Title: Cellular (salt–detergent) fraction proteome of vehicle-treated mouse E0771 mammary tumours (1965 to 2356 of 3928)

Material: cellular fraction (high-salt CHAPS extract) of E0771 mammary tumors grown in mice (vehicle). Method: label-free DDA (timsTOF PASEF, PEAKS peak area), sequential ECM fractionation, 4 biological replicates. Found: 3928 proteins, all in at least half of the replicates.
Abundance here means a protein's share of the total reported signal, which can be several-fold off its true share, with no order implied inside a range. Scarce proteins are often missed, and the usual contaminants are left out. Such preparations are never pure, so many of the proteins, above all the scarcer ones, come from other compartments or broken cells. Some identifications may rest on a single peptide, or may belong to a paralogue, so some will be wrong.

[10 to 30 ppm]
gene	annotated_in
Aarsd1	cytoplasm
Acad8	mitochondrion
Acot2	mitochondrion
Acox3	peroxisome
Acp6	mitochondrion
Acsl1	mitochondrion and peroxisome
Ada	cell membrane and cell junction
Agpat4	endoplasmic reticulum
Ak3	mitochondrion
Aldh16a1	
Aldh1l1	cytoplasm and cytosol
Aldh1l2	mitochondrion
Aldoc	
Alg5	endoplasmic reticulum
Anapc4	nucleus
Ank3	cytoplasm and cytoskeleton
Ap1s1	Golgi and cytoplasmic vesicle membrane
Ap3s1	Golgi and cytoplasmic vesicle membrane
Apcs	secreted
Apoo	mitochondrion and endoplasmic reticulum
Arhgap17	membrane and cytoplasm
Arhgap6	cytoplasm
Arhgef40	cytoplasm
Armc1	cytoplasm and mitochondrion
Armc10	endoplasmic reticulum and mitochondrion
Arpc5l	cytoplasm and cytoskeleton
Atg4b	cytoplasm and cytosol
Atp13a1	endoplasmic reticulum
Atp5mj	mitochondrion
Aup1	endoplasmic reticulum and lipid droplet
Bcap29	endoplasmic reticulum
Bclaf1	cytoplasm and nucleus
Bles03	
Brcc3	nucleus and cytoplasm
Cavin3	cytoplasm and cytosol
Cbx5	nucleus and chromosome
Cd163	secreted and cell membrane
Cd177	cell membrane
Cd36	cell membrane and apical cell membrane
Cdipt	endoplasmic reticulum and cell membrane
Cdk11b	
Cebpz	nucleus
Cep170	cytoplasm and cytoskeleton
Cept1	endoplasmic reticulum and nucleus
Cers2	endoplasmic reticulum
Chchd3	mitochondrion and cytoplasm
Cherp	cytoplasm and perinuclear region
Chkb	
Chmp4b	cytoplasm and cytosol
Chmp5	cytoplasm and cytosol
Ckb	cytoplasm and cytosol
Clasp1	cytoplasm and cytoskeleton
Clip1	cytoplasm and cytoskeleton
Cnih4	membrane and endoplasmic reticulum
Cotl1	cytoplasm and cytoskeleton
Ctc1	nucleus and chromosome
Ctnna1	cytoplasm and cytoskeleton
Ctr9	nucleus
Ctsh	lysosome
Cul4b	cytoplasm and nucleus
Dctn4	cytoplasm and cytoskeleton
Ddx31	nucleus and nucleolus
Dera	cytoplasm and cytoplasmic granule
Dhcr7	endoplasmic reticulum
Dhrs7	endoplasmic reticulum
Dhrs7b	endoplasmic reticulum
Diaph1	cell membrane and cell projection
Dnajb4	cytoplasm and cell membrane
Dock9	endomembrane system
Dohh	
Dph1	nucleus and cytoplasm
Dph6	
Dpm1	endoplasmic reticulum
Dpp7	lysosome and cytoplasmic vesicle
Dpp9	cytoplasm and cytosol
Dynlrb1	cytoplasm and cytoskeleton
Ech1	mitochondrion and peroxisome
Eci2	mitochondrion and peroxisome
Ecm1	secreted and extracellular space
Eif1a	cytoplasm
Eif1ax	cytoplasm
Eif2b1	cytoplasm and cytosol
Eif3j2	cytoplasm
Eif4b	
Elovl5	endoplasmic reticulum and cell projection
Emc2	endoplasmic reticulum
Emc4	endoplasmic reticulum
Emilin2	secreted and extracellular space
Ergic2	endoplasmic reticulum and Golgi
Erlin1	endoplasmic reticulum
Ermp1	endoplasmic reticulum
Exoc1	midbody and midbody ring
Exoc2	midbody and midbody ring
Fam114a2	
Fam98b	nucleus and cytoplasm
Farp1	cell membrane and synapse
Fau	nucleus and cytoplasm
Fbxo22	cytoplasm and myofibril
Fbxo6	cytoplasm
Fhl3	nucleus and cytoplasm
Fkbp11	membrane
Fkbp9	endoplasmic reticulum
Flad1	cytoplasm
Fndc3b	membrane
Fnta	
Fntb	
Gabpa	nucleus
Galm	cytoplasm
Galnt7	Golgi
Gatm	mitochondrion
Gclm	
Get4	cytoplasm and cytosol
Ggct	
Glmp	lysosome
Gltp	cytoplasm
Gna13	membrane and melanosome
Gng12	cell membrane
Golt1b	Golgi
Gpc1	cell membrane and endosome
Gpd1l	cytoplasm
Gpnmb	cell membrane and melanosome membrane
Grb2	nucleus and cytoplasm
Gstm1	cytoplasm
Gstt1	cytoplasm and nucleus
Gstz1	cytoplasm
Gtf2e1	nucleus
Hagh	mitochondrion and cytoplasm
Hdac2	nucleus and cytoplasm
Heatr3	
Heatr5a	
Helz2	cytoplasm
Hexb	lysosome and cytoplasmic vesicle
Hgs	cytoplasm and early endosome membrane
Hmga1	nucleus and chromosome
Hmox1	endoplasmic reticulum
Hpf1	chromosome and nucleus
Hrg	secreted
Hspbp1	
Iah1	
Ifi30	secreted and lysosome
Ifit2	cytoplasm and endoplasmic reticulum
Igbp1	cytoplasm
IGHC	
Ighg2b	cell membrane and secreted
Igkc	
Impdh1	cytoplasm and nucleus
Ints5	nucleus and cytoplasm
Itih2	secreted
Kctd12	presynaptic cell membrane and postsynaptic cell membrane
Klc1	cell projection and growth cone
Klc2	cytoplasm and cytoskeleton
Kpna6	cytoplasm
Kras	cell membrane and endomembrane system
Krr1	nucleus and nucleolus
Kyat3	
L2hgdh	mitochondrion
Lamtor1	lysosome and late endosome membrane
Lamtor3	late endosome membrane
Las1l	nucleus and nucleolus
Lipa	lysosome
Lpcat3	endoplasmic reticulum
Lrrfip1	nucleus and cytoplasm
Lsm4	nucleus
Luc7l	
Ly6c1	cell membrane
Ly6c2	cell membrane
Ly6e	cell membrane
Lyz2	secreted
Map4k5	cytoplasm
Mapkapk2	cytoplasm and nucleus
Mavs	mitochondrion and peroxisome
Mccc1	mitochondrion
Mccc2	mitochondrion
Mgat1	Golgi and cytoplasm
Mia2	endoplasmic reticulum
Mlec	endoplasmic reticulum
Mocs3	cytoplasm and cytosol
Mpi	cytoplasm
Mrpl12	mitochondrion
Mrpl13	mitochondrion
Mrpl23	mitochondrion
Mrpl45	mitochondrion
Mrpl53	mitochondrion
Mrps10	mitochondrion
Mrps11	mitochondrion
Mrps22	mitochondrion
Mrps31	mitochondrion
Mrps34	mitochondrion
Mrps7	mitochondrion
Msto1	mitochondrion and cytoplasm
Mt2	
Mta1	nucleus and cytoplasm
Mta3	nucleus and cytoplasm
Mtdh	endoplasmic reticulum and nucleus
Myh11	melanosome and cytoplasm
Myo18a	Golgi and cytoplasm
Nadk2	mitochondrion
Nagk	
Nasp	cytoplasm and nucleus
Ncoa5	nucleus
Ndrg3	
Ndufa4	mitochondrion
Ndufa5	mitochondrion
Ndufaf7	mitochondrion
Ndufc2	mitochondrion
Nedd8	nucleus
Nherf1	cytoplasm and apical cell membrane
Nipsnap2	mitochondrion and cytoplasm
Nipsnap3b	cytoplasm and cytosol
Nisch	cell membrane and cytoplasm
Nmd3	cytoplasm and nucleus
Nmes1	nucleus
Noc3l	nucleus and nucleolus
Noc4l	nucleus and nucleolus
Nolc1	nucleus and nucleolus
Nop10	nucleus and nucleolus
Nop14	nucleus and nucleolus
Npc1	late endosome membrane and lysosome
Npc2	secreted and endoplasmic reticulum
Nt5c	cytoplasm
Nt5c2	cytoplasm and cytosol
Ntn1	secreted and cytoplasm
Nucb2	cytoplasm and perikaryon
Nudt2	
Nup160	nucleus and nuclear pore complex
Nup54	nucleus and nuclear pore complex
Nup62	nucleus and nuclear pore complex
Nvl	nucleus and nucleolus
Odr4	membrane
Orm1	secreted
Osbp	cytoplasm and cytosol
Pacsin2	cytoplasm and cytoskeleton
Paf1	nucleus
Parp10	cytoplasm and nucleus
Parvb	cell junction and focal adhesion
Pcyt1a	cytoplasm and cytosol
Pdcl3	cytoplasm and perinuclear region
Pde12	mitochondrion
Pdgfra	cell membrane and cell projection
Pdgfrb	cell membrane and cytoplasmic vesicle
Pdk3	mitochondrion
Pea15	cytoplasm
Pecr	peroxisome
Pef1	cytoplasm and endoplasmic reticulum
Pfdn5	nucleus
Pip4k2b	endoplasmic reticulum and cell membrane
Pla2g15	secreted and lysosome
Plcd1	
Poglut1	endoplasmic reticulum
Pola1	nucleus and cytoplasm
Pold2	nucleus
Polr1b	nucleus and nucleolus
Polr2e	nucleus and nucleolus
Ppig	nucleus
Ppil3	
Ppm1a	nucleus and cytoplasm
Ppm1f	
Ppp1r21	early endosome
Ppp1r8	nucleus
Ppp2ca	cytoplasm and nucleus
Ppp4c	cytoplasm and nucleus
Ppp6r3	cytoplasm and nucleus
Praf2	endosome membrane
Prim1	
Prim2	
Prkag1	
Prkar2a	cytoplasm and cell membrane
Prpf3	nucleus
Psmg3	
Ptms	
Ptpn23	nucleus and cytoplasm
Pttg1ip	cell membrane and cytoplasm
Pus1	nucleus and cytoplasm
Pus10	nucleus and cytoplasm
Pxn	cytoplasm and cytoskeleton
Rab9a	cell membrane and endoplasmic reticulum
Rad50	nucleus and chromosome
Rala	cell membrane and cleavage furrow
Rasa2	cell membrane
Rbm19	nucleus and nucleolus
Rbm8a	nucleus and cytoplasm
Rbpj	nucleus and cytoplasm
Renbp	
Rfc1	nucleus
Rfc5	nucleus
Ripk3	cytoplasm and cytosol
Rnf2	nucleus and cytoplasm
Rpia	
Rps29	cytoplasm and cytosol
Rras2	cell membrane and Golgi
Rrm2	cytoplasm and nucleus
RTRAF	nucleus and cytoplasm
Rufy1	early endosome membrane
Rwdd1	
Sap18	nucleus and cytoplasm
Sarnp	nucleus
Sart1	nucleus
Scamp3	membrane
Scara5	cell membrane
Sccpdh	
Scyl2	cytoplasmic vesicle and clathrin-coated vesicle
Sec23ip	cytoplasmic vesicle and copii-coated vesicle membrane
Sec61g	endoplasmic reticulum
Sec62	endoplasmic reticulum
Serpina1d	secreted
Setd3	cytoplasm and nucleus
Sh3glb1	cytoplasm and Golgi
Sh3glb2	cytoplasm
Slc23a2	cell membrane
Slc25a10	mitochondrion
Slc25a22	mitochondrion
Smarcd2	nucleus
Smn1	nucleus and gem
Sms	
Snap23	cell membrane and synapse
Snrpb2	nucleus
Snw1	nucleus
Snx12	membrane
Snx4	early endosome and early endosome membrane
Sod1	cytoplasm and nucleus
Spcs3	endoplasmic reticulum
Sppl2a	late endosome membrane and lysosome
Srp9	cytoplasm
Srpk1	cytoplasm and nucleus
Srrm1	nucleus
Srsf10	nucleus
Ssbp1	mitochondrion
Stim1	cell membrane and endoplasmic reticulum
Stk38	nucleus and cytoplasm
Stmn1	cytoplasm and cytoskeleton
Stom	cell membrane and cytoplasm
Strip1	cytoplasm
Stx18	endoplasmic reticulum and Golgi
Sumf1	endoplasmic reticulum
Supt6h	nucleus
Supv3l1	nucleus and mitochondrion
Svil	cell membrane and cytoplasm
Tbcc	cytoplasm
Tbk1	cytoplasm
Thada	
Them6	secreted
Thy1	cell membrane
Tial1	nucleus and cytoplasm
Timm13	mitochondrion
Timm23	mitochondrion
Tjp1	cell membrane and cell junction
Tmem120a	cell membrane and nucleus
Tmem165	Golgi
Tnpo2	cytoplasm and nucleus
Trim25	cytoplasm and stress granule
Trip13	
Trmt112	nucleus and nucleoplasm
Tsg101	cytoplasm and early endosome membrane
Tspan31	membrane
U2surp	nucleus
Uaca	nucleus and cytoplasm
Ubap2	nucleus and chromosome
Ubap2l	nucleus and chromosome
Ube2g2	endoplasmic reticulum and lipid droplet
Ube2o	cytoplasm and nucleus
Ube3a	cytoplasm and nucleus
Ube3c	
Ubl4a	cytoplasm and cytosol
Ubqln2	cytoplasm and nucleus
Ubr2	nucleus and chromosome
Ubxn7	nucleus
Ufl1	endoplasmic reticulum and cytoplasm
Ufsp2	endoplasmic reticulum and cytoplasm
Ugt1a6	microsome and endoplasmic reticulum
Unc45a	cytoplasm and perinuclear region
Uqcr10	mitochondrion
Vars2	mitochondrion
Vcan	secreted and extracellular space
Vkorc1	endoplasmic reticulum
Vkorc1l1	endoplasmic reticulum
Vps25	cytoplasm and endosome membrane
Vps45	Golgi and endosome membrane
Vti1b	early endosome membrane and late endosome membrane
Wasf2	cytoplasm and cytoskeleton
Washc2	early endosome membrane and cell membrane
Wdr11	cytoplasm and cytoskeleton
Wdr4	nucleus and chromosome
Wdr82	nucleus and chromosome
Wipi2	preautophagosomal structure membrane
Yars2	mitochondrion
Ykt6	cytoplasm and cytosol
Zc3hav1	cytoplasm and nucleus
Zfpl1	Golgi
Zfr	nucleus and cytoplasm
Znf207	nucleus and chromosome
Znrd2	cytoplasm
Zw10	cytoplasm and endoplasmic reticulum